**Filamin B (FLNB) in Bos taurus**

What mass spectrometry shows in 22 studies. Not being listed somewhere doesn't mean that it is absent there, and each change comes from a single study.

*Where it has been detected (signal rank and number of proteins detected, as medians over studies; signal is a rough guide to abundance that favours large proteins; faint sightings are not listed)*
  blastocyst | rank 9 of 2200 (2 studies, 4 to 14)
  endometrial epithelial cells | rank 8 of 1700 (1 study)
  rumen epithelium | rank 14 of 3000 (1 study)
  MDBK cells (Bos taurus with Caprine alphaherpesvirus 1) | rank 16 of 3100 (1 study)
  MDBK cells | rank 17 of 3100 (1 study)
  kidney | rank 49 of 5200 (1 study)
  arcuate nucleus | rank 58 of 4300 (1 study)
  granulosa cells | rank 98 of 4100 (1 study)
  anterior pituitary | rank 100 of 3800 (1 study)
  embryo | rank 180 of 1700 (1 study)
  corpus luteum | rank 280 of 1700 (1 study)
  8-12 cell embryo | rank 320 of 1600 (1 study)
  testis | rank 590 of 4400 (1 study)
  myoblasts | rank 620 of 4800 (1 study)
  4-6 cell embryo | rank 460 of 1600 (1 study)
  milk somatic cells | rank 450 of 1500 (1 study)
  oocytes | rank 350 of 840 (1 study)
  submandibular gland | rank 700 of 3100 (1 study)
  peripheral blood lymphocytes | rank 800 of 1900 (1 study)
  sperm | rank 1200 of 2500 (1 study)

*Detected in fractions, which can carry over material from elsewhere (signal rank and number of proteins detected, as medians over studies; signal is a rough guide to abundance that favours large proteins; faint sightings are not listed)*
  uterine fluid, extracellular vesicles | rank 130 of 1600 (2 studies, 42 to 220)
  lens cortex, insoluble fraction | rank 220 of 1200 (1 study)

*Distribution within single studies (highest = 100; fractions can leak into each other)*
  blastocyst 100, 8-12 cell embryo 5, 4-6 cell embryo 3

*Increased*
  mechanical injury vs uninjured [culture medium of knee articular cartilage explants from 1-2-week-old calves]: 1.8x (n=3)
  injury plus cytokines vs untreated [culture medium of knee articular cartilage explants from 1-2-week-old calves]: 2x (n=3)
  blastocyst vs 8-12 cell stage [pools of 4 in vivo-developed embryos from Holstein donor cows]: 13x (n=4)
  conventional differentiation medium vs undifferentiated myoblasts in myoblast medium [primary bovine myoblast lines derived from skeletal muscle and expanded in culture]: 1.9x (n=2)

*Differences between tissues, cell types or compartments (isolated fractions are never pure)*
  outer cortex region 2 vs inner cortex [insoluble fraction of lens cortex fiber cells from bovine lenses]: 1.6x higher (n=4)